# Francisella tularensis FTN_0282 (Uncharacterized protein)

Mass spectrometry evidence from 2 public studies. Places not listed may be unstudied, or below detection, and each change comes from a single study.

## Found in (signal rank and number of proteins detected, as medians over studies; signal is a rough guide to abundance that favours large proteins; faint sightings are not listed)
* cultured cells — no. 420 of 1300 (1 study)

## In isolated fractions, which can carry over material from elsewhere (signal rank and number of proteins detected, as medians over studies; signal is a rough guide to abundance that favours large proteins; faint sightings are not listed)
* cultured cells, membranes — no. 230 of 1100 (1 study)

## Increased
* membrane-enriched fraction of Francisella tularensis subsp. novicida U112 cultures | lpxD1 null mutant vs wild type, both at 18 °C | 1.8× (n=3)
* membrane-enriched fraction of Francisella tularensis subsp. novicida U112 cultures | lpxD1 null mutant vs wild type, both at 21 °C | 2.1× (n=3)
* membrane-enriched fraction of Francisella tularensis subsp. novicida U112 cultures | lpxD1 null mutant vs wild type, both at 25 °C | 3.6× (n=3)

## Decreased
* membrane-enriched fraction of Francisella tularensis subsp. novicida U112 cultures | lpxL null mutant vs wild type, both at 21 °C | 2× (n=3)